Escherichia coli Cell division protein FtsZ (ftsZ)

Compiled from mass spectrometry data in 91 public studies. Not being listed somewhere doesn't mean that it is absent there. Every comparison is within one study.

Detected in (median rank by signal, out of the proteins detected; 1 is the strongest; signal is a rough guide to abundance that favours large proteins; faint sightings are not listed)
cultured cells (Escherichia coli with Piromyces finnis)	no. 89 of 1600 (1 study)
cultured cells (Escherichia coli with Escherichia virus T7)	no. 130 of 2700 (1 study)
cultured cells (Escherichia coli with Eggerthella lenta)	no. 160 of 1300 (1 study)
cultured cells	no. 210 of 1600 (72 studies, middle half 150 to 260)
biofilm	no. 260 of 2100 (2 studies, 200 to 320)
adhered cells	no. 220 of 1000 (1 study)
cultured cells (Escherichia coli with Escherichia phage hildybeyeler)	no. 350 of 2400 (1 study)
bdelloplasts (Escherichia coli with Bdellovibrio bacteriovorus)	no. 260 of 670 (1 study)
SNU-C5 cells (Homo sapiens with Escherichia coli)	no. 3400 of 9100 (1 study)

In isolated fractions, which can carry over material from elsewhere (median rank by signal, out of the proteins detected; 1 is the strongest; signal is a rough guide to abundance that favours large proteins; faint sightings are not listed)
cultured cells, protein aggregates	no. 14 of 2400 (1 study)
cultured cells, membrane vesicles	no. 80 of 1500 (1 study)
cultured cells, membrane vesicles, gradient fraction 8	no. 91 of 2000 (1 study)
cultured cells, membrane vesicles, gradient fraction 7	no. 120 of 2000 (1 study)
cultured cells, membrane vesicles, gradient fraction 10	no. 93 of 1100 (1 study)
culture medium (Escherichia phage lambda with Escherichia coli)	no. 120 of 1500 (1 study)
cultured cells, membrane vesicles, gradient fraction 11	no. 140 of 1900 (1 study)
cultured cells, Tris/Triton X-100-soluble fraction	no. 96 of 820 (1 study)
cultured cells, membrane vesicles, gradient fraction 6	no. 150 of 2000 (1 study)
cultured cells, Tris/SDS-soluble fraction	no. 90 of 650 (1 study)
cultured cells, membrane vesicles, gradient fraction 3	no. 160 of 1600 (1 study)
cultured cells, membrane vesicles, gradient fraction 5	no. 180 of 2000 (1 study)
cultured cells, membranes	no. 160 of 1600 (2 studies, 140 to 190)
cultured cells, soluble high molecular weight fraction	no. 180 of 1800 (1 study)
colony biofilm, outer membrane and extracellular matrix	no. 120 of 610 (1 study)
cultured cells, membrane vesicles, gradient fraction 4	no. 210 of 2000 (1 study)
cultured cells, inclusion bodies	no. 180 of 1100 (1 study)
cultured cells, Tris-soluble fraction	no. 180 of 830 (1 study)
cultured cells, soluble fraction	no. 310 of 2100 (1 study)
cultured cells, 20S particles	no. 240 of 1100 (1 study)
cultured cells, insoluble fraction	no. 280 of 1500 (4 studies, 130 to 400)
cultured cells, OOPS interphase	no. 240 of 1100 (1 study)
cultured cells, 40S particles	no. 290 of 1000 (1 study)

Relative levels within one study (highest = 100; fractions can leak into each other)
fractions of cultured cells: Tris/Triton X-100-soluble fraction 100, Tris/SDS-soluble fraction 77, Tris-soluble fraction 25

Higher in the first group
90 min outgrowth vs stationary phase (0 min), in Escherichia coli K-12 cells growing in LB: 2.2x (n=2)
K4M-derived strains (cnFDH) vs K4e parent (psFDH), during mevalonate production, in formatotrophic engineered Escherichia coli strains carrying a mevalonate pathway plasmid, grown on formate and glucose: 1.6x (n=4)
evolved K4Me1 vs K4e parental strain, during mevalonate production, in engineered formatotrophic Escherichia coli K4 strains carrying the mevalonate pathway plasmid: 1.6x (n=4)
evolved K4Me2 vs K4e parental strain, during mevalonate production, in engineered formatotrophic Escherichia coli K4 strains carrying the mevalonate pathway plasmid: 2.1x (n=4)
evolved K4Me2 vs K4e parental strain, in engineered formatotrophic Escherichia coli K4 strains: 1.5x (n=3)
EPEC-0 infection (2 h) vs uninfected, in human SNU-C5 colorectal cancer cells: 7.4x (n=2)
EPEC-1 infection (2 h) vs uninfected, in human SNU-C5 colorectal cancer cells: 38x (n=2)
EPEC-2 infection (2 h) vs uninfected, in human SNU-C5 colorectal cancer cells: 29x (n=2)
EPEC-1 TirAA infection (2 h) vs uninfected, in human SNU-C5 colorectal cancer cells: 45x (n=2)

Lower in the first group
periplasmic hGH production (OmpA signal peptide) vs empty vector, in Escherichia coli W3110 Δrha cells carrying a rhamnose-inducible expression vector, grown in LB: 1.6x (n=3)

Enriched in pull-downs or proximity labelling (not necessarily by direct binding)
PL6 probe enrichment vs DMSO, in probe-labelled proteins enriched from live Escherichia coli K12 ΔpdxJ cells: 3x (n=3)
PL8 probe enrichment vs DMSO, in probe-labelled proteins enriched from live Escherichia coli K12 ΔpdxJ cells: 2.4x (n=3)
Cysto-33 probe pull-down vs DMSO control, in Escherichia coli M6 mutant cells: 4.1x (n=4)
phosphohistidine analog probe pull-down vs methyl control probe pull-down, in photoaffinity probe streptavidin pull-downs from Escherichia coli K-12 lysate: 2.7x (n=3)

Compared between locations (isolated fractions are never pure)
Tris/Triton X-100-soluble fraction vs Tris-soluble fraction, in Escherichia coli K-12 MG1655 cells grown in LB to early stationary phase: 5.8x higher (n=3)
Tris/SDS-soluble fraction vs Tris-soluble fraction, in Escherichia coli K-12 MG1655 cells grown in LB to early stationary phase: 3.2x higher (n=3)